# Rattus norvegicus Gcc1 (GRIP and coiled-coil domain-containing protein 1)

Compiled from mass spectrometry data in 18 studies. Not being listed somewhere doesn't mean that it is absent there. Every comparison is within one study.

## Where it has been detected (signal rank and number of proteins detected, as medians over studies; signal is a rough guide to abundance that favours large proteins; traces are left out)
- heart primordium — rank 2200 of 7200 (1 study)
- primitive heart tube — rank 2600 of 7100 (1 study)
- PC12 cells — rank 2400 of 3900 (1 study)
- oligodendrocyte precursor cells — rank 2300 of 3400 (1 study)
- prostate — rank 2500 of 3900 (1 study)
- submandibular gland — rank 2900 of 4700 (1 study)
- cerebral cortex — rank 2600 of 3900 (1 study)
- INS-1E cells — rank 4200 of 10000 (1 study)
- INS-1 cells — rank 3100 of 5000 (1 study)
- bone marrow mesenchymal stromal cells — rank 4000 of 7300 (1 study)
- cultured neuronal cells — rank 3800 of 6300 (1 study)
- cardiomyocytes — rank 3600 of 5500 (1 study)
- NR8383 cells — rank 3800 of 6000 (1 study)
- liver — rank 3800 of 5900 (2 studies, 3100 to 4500)
- heart — rank 4200 of 6700 (1 study)
- neurointermediate lobe of pituitary — rank 4800 of 7800 (1 study)
- hippocampus — rank 4700 of 7300 (2 studies, 3600 to 5800)

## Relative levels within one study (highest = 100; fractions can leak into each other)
- fractions of INS-1E cells: cytoplasm 100, whole 36, nucleus 9, membranes 6

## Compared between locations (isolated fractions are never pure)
- cytoplasm vs total lysate [Rattus norvegicus INS-1E cells]: 1.9-fold higher (n=3)
- membrane fraction vs total lysate [Rattus norvegicus INS-1E cells]: 7.8-fold lower (n=3)
- nucleus vs total lysate [Rattus norvegicus INS-1E cells]: 3.8-fold lower (n=3)